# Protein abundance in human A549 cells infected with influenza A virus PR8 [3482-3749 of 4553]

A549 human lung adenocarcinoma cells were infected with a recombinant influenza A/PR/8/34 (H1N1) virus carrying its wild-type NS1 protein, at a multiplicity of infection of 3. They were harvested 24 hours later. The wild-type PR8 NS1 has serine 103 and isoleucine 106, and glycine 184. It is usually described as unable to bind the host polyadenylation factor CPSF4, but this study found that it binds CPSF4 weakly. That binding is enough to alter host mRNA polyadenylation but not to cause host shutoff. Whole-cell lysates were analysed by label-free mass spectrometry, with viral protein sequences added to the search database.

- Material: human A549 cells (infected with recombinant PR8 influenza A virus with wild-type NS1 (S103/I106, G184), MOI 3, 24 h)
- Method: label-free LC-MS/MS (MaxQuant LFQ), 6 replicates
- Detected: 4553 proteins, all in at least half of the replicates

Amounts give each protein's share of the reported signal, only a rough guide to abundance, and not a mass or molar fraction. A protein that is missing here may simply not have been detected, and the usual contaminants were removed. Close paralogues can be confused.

symbol,protein_id,protein_name,amount (ppm)
RPF1,Q9H9Y2,Ribosome production factor 1,13
RNF114,Q9Y508,E3 ubiquitin-protein ligase RNF114,13
SSU72,Q9NP77,RNA polymerase II subunit A C-terminal domain phosphatase SSU72,13
PSMG3,Q9BT73,Proteasome assembly chaperone 3,13
LRRC20,Q8TCA0,Leucine-rich repeat-containing protein 20,13
FXN,Q16595,"Frataxin, mitochondrial",13
LYRM7,Q5U5X0,Complex III assembly factor LYRM7,13
ZC3H13,Q5T200,Zinc finger CCCH domain-containing protein 13,13
BLM,P54132,RecQ-like DNA helicase BLM,13
ANXA8,P13928,Annexin A8,13
DHX8,Q14562,ATP-dependent RNA helicase DHX8,13
TOX4,O94842,TOX high mobility group box family member 4,13
PRPF39,Q86UA1,Pre-mRNA-processing factor 39,13
THG1L,Q9NWX6,Probable tRNA(His) guanylyltransferase,13
IPO8,O15397,Importin-8,13
UBR7,Q8N806,Putative E3 ubiquitin-protein ligase UBR7,13
PUM2,Q8TB72,Pumilio homolog 2,13
CSTF2T,Q9H0L4,Cleavage stimulation factor subunit 2 tau variant,13
OAS1,P00973,2'-5'-oligoadenylate synthase 1,13
NRP2,O60462,Neuropilin-2,13
SLC12A7,Q9Y666,Solute carrier family 12 member 7,13
CDC42EP4,Q9H3Q1,Cdc42 effector protein 4,13
MTPAP,Q9NVV4,"Poly(A) RNA polymerase, mitochondrial",13
CCNH,P51946,Cyclin-H,13
QTRT1,Q9BXR0,Queuine tRNA-ribosyltransferase catalytic subunit 1,13
AARS2,Q5JTZ9,"Alanine--tRNA ligase, mitochondrial",13
NKAP,Q8N5F7,NF-kappa-B-activating protein,13
DR1,Q01658,Protein Dr1,13
TACC3,Q9Y6A5,Transforming acidic coiled-coil-containing protein 3,13
EXOC6,Q8TAG9,Exocyst complex component 6,13
RPP25L,Q8N5L8,Ribonuclease P protein subunit p25-like protein,13
SMAD4,Q13485,Mothers against decapentaplegic homolog 4,13
KHK,P50053,Ketohexokinase,13
WWTR1,Q9GZV5,WW domain-containing transcription regulator protein 1,13
SUMO3,P55854,Small ubiquitin-related modifier 3,13
ARFIP2,P53365,Arfaptin-2,13
CKAP2,Q8WWK9,Cytoskeleton-associated protein 2,13
PNPLA6,Q8IY17,Patatin-like phospholipase domain-containing protein 6,13
CEP55,Q53EZ4,Centrosomal protein of 55 kDa,13
ADO,Q96SZ5,2-aminoethanethiol dioxygenase,13
URM1,Q9BTM9,Ubiquitin-related modifier 1,13
LYN,P07948,Tyrosine-protein kinase Lyn,13
B4GALT5,O43286,"Beta-1,4-galactosyltransferase 5",13
NARS2,Q96I59,Asparaginyl-tRNA synthetase,13
OTUD4,Q01804,OTU domain-containing protein 4,13
GTPBP1,O00178,GTP-binding protein 1,13
POLR3A,O14802,DNA-directed RNA polymerase III subunit RPC1,13
SORBS3,O60504,Vinexin,13
SPP1,P10451,Osteopontin,12
TRAF2,Q12933,TNF receptor-associated factor 2,12
ATE1,O95260,Arginyl-tRNA--protein transferase 1,12
BCL2L1,Q07817,Bcl-2-like protein 1,12
MZT2B,Q6NZ67,Mitotic-spindle organizing protein 2B,12
PTGS2,P35354,Prostaglandin G/H synthase 2,12
MGAT1,P26572,"Alpha-1,3-mannosyl-glycoprotein 2-beta-N-acetylglucosaminyltransferase",12
ASRGL1,Q7L266,Isoaspartyl peptidase/L-asparaginase,12
HIKESHI,Q53FT3,Protein Hikeshi,12
NSMCE4A,Q9NXX6,Non-structural maintenance of chromosomes element 4 homolog A,12
NEPRO,Q6NW34,Nucleolus and neural progenitor protein,12
TRABD,Q9H4I3,TraB domain-containing protein,12
LAMC1,P11047,Laminin subunit gamma-1,12
PRKD2,Q9BZL6,Serine/threonine-protein kinase D2,12
ARHGEF18,Q6ZSZ5,Rho guanine nucleotide exchange factor 18,12
TXNL4A,P83876,Thioredoxin-like protein 4A,12
CNOT7,Q9UIV1,CCR4-NOT transcription complex subunit 7,12
RRAGC/RRAGD,Q9HB90,Ras-related GTP-binding protein C,12
ASDURF,L0R819,ASNSD1 upstream open reading frame protein,12
THADA,Q6YHU6,tRNA (32-2'-O)-methyltransferase regulator THADA,12
METTL5,Q9NRN9,rRNA N(6)-adenosine-methyltransferase METTL5,12
MMUT,P22033,"Methylmalonyl-CoA mutase, mitochondrial",12
TLK2,Q86UE8,Serine/threonine-protein kinase tousled-like 2,12
TRADD,Q15628,Tumor necrosis factor receptor type 1-associated DEATH domain protein,12
WDR45B,Q5MNZ6,WD repeat domain phosphoinositide-interacting protein 3,12
GNL1,P36915,Guanine nucleotide-binding protein-like 1,12
GGPS1,O95749,Geranylgeranyl pyrophosphate synthase,12
MRPS12,O15235,Small ribosomal subunit protein uS12m,12
SAP130,Q9H0E3,Histone deacetylase complex subunit SAP130,12
TLN2,Q9Y4G6,Talin-2,12
UXS1,Q8NBZ7,UDP-glucuronic acid decarboxylase 1,12
SHCBP1,Q8NEM2,SHC SH2 domain-binding protein 1,12
NUDT2,P50583,Bis(5'-nucleosyl)-tetraphosphatase [asymmetrical],12
NSMCE1,Q8WV22,Non-structural maintenance of chromosomes element 1 homolog,12
CHCHD2,Q9Y6H1,Coiled-coil-helix-coiled-coil-helix domain-containing protein 2,12
CDC34,P49427,Ubiquitin-conjugating enzyme E2 R1,12
LHPP,Q9H008,Phospholysine phosphohistidine inorganic pyrophosphate phosphatase,12
COA1,Q9GZY4,Cytochrome c oxidase assembly factor 1 homolog,12
CEP131,Q9UPN4,Centrosomal protein of 131 kDa,12
ZFYVE16,Q7Z3T8,Zinc finger FYVE domain-containing protein 16,12
CRYZL1,O95825,Quinone oxidoreductase-like protein 1,12
RLIG1,Q8N999,RNA ligase 1,12
MOCS2,O96007,Molybdopterin synthase catalytic subunit,12
SHPK,Q9UHJ6,Sedoheptulokinase,12
CNPY3,Q9BT09,Protein canopy homolog 3,12
SCPEP1,Q9HB40,Retinoid-inducible serine carboxypeptidase,12
EXOC3,O60645,Exocyst complex component 3,12
TOM1,O60784,Target of Myb1 membrane trafficking protein,12
OPA3,Q9H6K4,Optic atrophy 3 protein,12
NHSL3,Q9P206,NHS-like protein 3,12
IMPA2,O14732,Inositol monophosphatase 2,12
CHM,P24386,Rab proteins geranylgeranyltransferase component A 1,12
AP1G2,O75843,AP-1 complex subunit gamma-like 2,12
PCID2,Q5JVF3,PCI domain-containing protein 2,12
ARFGEF1,Q9Y6D6,Brefeldin A-inhibited guanine nucleotide-exchange protein 1,12
UBXN7,O94888,UBX domain-containing protein 7,12
MECP2,P51608,Methyl-CpG-binding protein 2,12
INTS10,Q9NVR2,Integrator complex subunit 10,12
CSNK1D,P48730,Casein kinase I isoform delta,12
GABPA,Q06546,GA-binding protein alpha chain,12
RHOT1,Q8IXI2,Mitochondrial Rho GTPase 1,12
FOXK2,Q01167,Forkhead box protein K2,12
RABEP1,Q15276,Rab GTPase-binding effector protein 1,12
GET4,Q7L5D6,Golgi to ER traffic protein 4 homolog,12
AKAP9,Q99996,A-kinase anchor protein 9,12
GID8,Q9NWU2,Glucose-induced degradation protein 8 homolog,12
SRGAP1,Q7Z6B7,SLIT-ROBO Rho GTPase-activating protein 1,12
MCCC1,Q96RQ3,"Methylcrotonoyl-CoA carboxylase subunit alpha, mitochondrial",12
PPIL4,Q8WUA2,Peptidyl-prolyl cis-trans isomerase-like 4,12
FLAD1,Q8NFF5,FAD synthase,12
TMEM245,Q9H330,Transmembrane protein 245,12
NUDT15,Q9NV35,Nucleotide triphosphate diphosphatase NUDT15,12
TIMELESS,Q9UNS1,Protein timeless homolog,12
EPHX2,P34913,Bifunctional epoxide hydrolase 2,12
TRIP6,Q15654,Thyroid receptor-interacting protein 6,12
OTULIN,Q96BN8,Ubiquitin thioesterase otulin,12
ZNF185,O15231,Zinc finger protein 185,11
PLD3,Q8IV08,5'-3' exonuclease PLD3,11
TPMT,P51580,Thiopurine S-methyltransferase,11
RNASEH1,O60930,Ribonuclease H1,11
SPART,Q8N0X7,Spartin,11
SDC1,P18827,Syndecan-1,11
GLTP,Q9NZD2,Glycolipid transfer protein,11
TERF2,Q15554,Telomeric repeat-binding factor 2,11
AFAP1L2,Q8N4X5,Actin filament-associated protein 1-like 2,11
SELENOF,O60613,Selenoprotein F,11
CENPF,P49454,Centromere protein F,11
MVK,Q03426,Mevalonate kinase,11
TBCC,Q15814,Tubulin-specific chaperone C,11
TAMM41,Q96BW9,"Phosphatidate cytidylyltransferase, mitochondrial",11
LGALS8,O00214,Galectin-8,11
SELENOH,Q8IZQ5,Selenoprotein H,11
USP36,Q9P275,Ubiquitin carboxyl-terminal hydrolase 36,11
CDS2,O95674,Phosphatidate cytidylyltransferase 2,11
TLE3,Q04726,Transducin-like enhancer protein 3,11
GBP1,P32455,Guanylate-binding protein 1,11
MRPS21,P82921,Small ribosomal subunit protein bS21m,11
APPL2,Q8NEU8,DCC-interacting protein 13-beta,11
KIF1B,O60333,Kinesin-like protein KIF1B,11
THBS1,P07996,Thrombospondin-1,11
EHBP1L1,Q8N3D4,EH domain-binding protein 1-like protein 1,11
ABT1,Q9ULW3,Activator of basal transcription 1,11
SP100,P23497,Nuclear autoantigen Sp-100,11
SDE2,Q6IQ49,Splicing regulator SDE2,11
SPAG5,Q96R06,Sperm-associated antigen 5,11
CGGBP1,Q9UFW8,CGG triplet repeat-binding protein 1,11
OXSM,Q9NWU1,"3-oxoacyl-[acyl-carrier-protein] synthase, mitochondrial",11
CCDC50,Q8IVM0,Coiled-coil domain-containing protein 50,11
RAPH1,Q70E73,Ras-associated and pleckstrin homology domains-containing protein 1,11
HDAC1,Q13547,Histone deacetylase 1,11
CCDC88A,Q3V6T2,Girdin,11
LGALSL,Q3ZCW2,Galectin-related protein,11
WAC,Q9BTA9,WW domain-containing adapter protein with coiled-coil,11
TTI2,Q6NXR4,TELO2-interacting protein 2,11
INTS11,Q5TA45,Integrator complex subunit 11,11
NCAPG2,Q86XI2,Condensin-2 complex subunit G2,11
REPS1,Q96D71,RalBP1-associated Eps domain-containing protein 1,11
CDC40,O60508,Pre-mRNA-processing factor 17,11
MAPKAPK2,P49137,MAP kinase-activated protein kinase 2,11
GFPT2,O94808,Glutamine--fructose-6-phosphate aminotransferase [isomerizing] 2,11
TBC1D10B,Q4KMP7,TBC1 domain family member 10B,11
RBM45,Q8IUH3,RNA-binding protein 45,11
MAFK,O60675,Transcription factor MafK,11
NPTN,Q9Y639,Neuroplastin,11
PREPL,Q4J6C6,Prolyl endopeptidase-like,11
BAIAP2,Q9UQB8,BAR/IMD domain-containing adapter protein 2,11
MINPP1,Q9UNW1,Multiple inositol polyphosphate phosphatase 1,11
GLE1,Q53GS7,mRNA export factor GLE1,11
HMG20A,Q9NP66,High mobility group protein 20A,11
AFF4,Q9UHB7,AF4/FMR2 family member 4,11
TOR3A,Q9H497,Torsin-3A,11
POLR2J3/POLR2J,Q9H1A7,DNA-directed RNA polymerase II subunit RPB11-b2,11
DAGLB,Q8NCG7,Diacylglycerol lipase-beta,11
MTMR2,Q13614,"Phosphatidylinositol-3,5-bisphosphate 3-phosphatase MTMR2",11
APOO,Q9BUR5,MICOS complex subunit MIC26,11
CRLF3,Q8IUI8,Cytokine receptor-like factor 3,11
FASTKD2,Q9NYY8,"FAST kinase domain-containing protein 2, mitochondrial",11
MIOS,Q9NXC5,GATOR2 complex protein MIOS,11
PCCA,P05165,"Propionyl-CoA carboxylase alpha chain, mitochondrial",11
SLC35F6,Q8N357,Solute carrier family 35 member F6,11
TUT7,Q5VYS8,Terminal uridylyltransferase 7,11
HSD17B8,Q92506,(3R)-3-hydroxyacyl-CoA dehydrogenase,11
FDFT1,P37268,Squalene synthase,11
UQCC2,Q9BRT2,Ubiquinol-cytochrome c reductase complex assembly factor 2,11
MRPS18C,Q9Y3D5,Small ribosomal subunit protein bS18m,11
TPRKB,Q9Y3C4,EKC/KEOPS complex subunit TPRKB,11
ZWILCH,Q9H900,Protein zwilch homolog,11
TRAPPC11,Q7Z392,Trafficking protein particle complex subunit 11,11
TMEM11,P17152,"Transmembrane protein 11, mitochondrial",11
CDK7,P50613,Cyclin-dependent kinase 7,11
MOSPD2,Q8NHP6,Motile sperm domain-containing protein 2,11
GOLM2,Q6P4E1,Protein GOLM2,11
LAGE3,Q14657,EKC/KEOPS complex subunit LAGE3,11
PDZD11,Q5EBL8,PDZ domain-containing protein 11,11
ZMAT2,Q96NC0,Zinc finger matrin-type protein 2,11
DPH5,Q9H2P9,Diphthine methyl ester synthase,11
ASS1,P00966,Argininosuccinate synthase,11
TRAM1,Q15629,Translocating chain-associated membrane protein 1,11
RABEPK,Q7Z6M1,Rab9 effector protein with kelch motifs,11
EPS8,Q12929,Epidermal growth factor receptor kinase substrate 8,11
RSAD2,Q8WXG1,S-adenosylmethionine-dependent nucleotide dehydratase RSAD2,11
RABEP2,Q9H5N1,Rab GTPase-binding effector protein 2,11
RDH10,Q8IZV5,Retinol dehydrogenase 10,11
TIMM8B,Q9Y5J9,Mitochondrial import inner membrane translocase subunit Tim8 B,11
NEK7,Q8TDX7,Serine/threonine-protein kinase Nek7,11
EP400,Q96L91,E1A-binding protein p400,11
MYADM,Q96S97,Myeloid-associated differentiation marker,11
BABAM2,Q9NXR7,BRISC and BRCA1-A complex member 2,11
SDF2,Q99470,Stromal cell-derived factor 2,11
INTS9,Q9NV88,Integrator complex subunit 9,11
SCO2,O43819,"Protein SCO2 homolog, mitochondrial",11
ACTBL2,Q562R1,Beta-actin-like protein 2,11
SSR3,Q9UNL2,Translocon-associated protein subunit gamma,11
MAEA,Q7L5Y9,E3 ubiquitin-protein transferase MAEA,11
MASTL,Q96GX5,Serine/threonine-protein kinase greatwall,11
PHC3,Q8NDX5,Polyhomeotic-like protein 3,11
SVIL,O95425,Supervillin,11
ADGRG1,Q9Y653,Adhesion G-protein coupled receptor G1,11
DCAF1,Q9Y4B6,DDB1- and CUL4-associated factor 1,11
KRI1,Q8N9T8,Protein KRI1 homolog,10
PALS1,Q8N3R9,Protein PALS1,10
SLC12A4,Q9UP95,Solute carrier family 12 member 4,10
TRAFD1,O14545,TRAF-type zinc finger domain-containing protein 1,10
RTN4RL2,Q86UN3,Reticulon-4 receptor-like 2,10
EHHADH,Q08426,Peroxisomal bifunctional enzyme,10
FMC1,Q96HJ9,Protein FMC1 homolog,10
CROT,Q9UKG9,Peroxisomal carnitine O-octanoyltransferase,10
ECD,O95905,Protein ecdysoneless homolog,10
CHID1,Q9BWS9,Chitinase domain-containing protein 1,10
PDZD8,Q8NEN9,PDZ domain-containing protein 8,10
DCAKD,Q8WVC6,Dephospho-CoA kinase domain-containing protein,10
TUSC3,Q13454,Dolichyl-diphosphooligosaccharide--protein glycosyltransferase subunit TUSC3,10
PEX11B,O96011,Peroxisomal membrane protein 11B,10
CYP20A1,Q6UW02,Cytochrome P450 20A1,10
BRD2,P25440,Bromodomain-containing protein 2,10
ZFP36L1,Q07352,mRNA decay activator protein ZFP36L1,10
RRM2B,Q7LG56,Ribonucleoside-diphosphate reductase subunit M2 B,10
SELENOS,Q9BQE4,Selenoprotein S,10
TARS2,Q9BW92,"Threonine--tRNA ligase, mitochondrial",10
TRAPPC1,Q9Y5R8,Trafficking protein particle complex subunit 1,10
ATXN3,P54252,Ataxin-3,10
MRPL35,Q9NZE8,Large ribosomal subunit protein bL35m,10
VEZF1,Q14119,Vascular endothelial zinc finger 1,10
NECAP2,Q9NVZ3,Adaptin ear-binding coat-associated protein 2,10
POLE,Q07864,DNA polymerase epsilon catalytic subunit A,10
DHCR24,Q15392,Delta(24)-sterol reductase,10
POLR3B,Q9NW08,DNA-directed RNA polymerase III subunit RPC2,10
MYO9B,Q13459,Unconventional myosin-IXb,10
INTS5,Q6P9B9,Integrator complex subunit 5,10
MAN1B1,Q9UKM7,"Endoplasmic reticulum mannosyl-oligosaccharide 1,2-alpha-mannosidase",10
BRD3,Q15059,Bromodomain-containing protein 3,10
BPGM,P07738,Bisphosphoglycerate mutase,10
SPOUT1,Q5T280,28S rRNA (uridine-N(3))-methyltransferase,10
TBC1D17,Q9HA65,TBC1 domain family member 17,10
FHIP2A,Q5W0V3,FHF complex subunit HOOK interacting protein 2A,10
MCEE,Q96PE7,"Methylmalonyl-CoA epimerase, mitochondrial",10
AVEN,Q9NQS1,Cell death regulator Aven,10
FOSL2,P15408,Fos-related antigen 2,10
NEDD1,Q8NHV4,Protein NEDD1,9.9
RPUSD2,Q8IZ73,Pseudouridylate synthase RPUSD2,9.9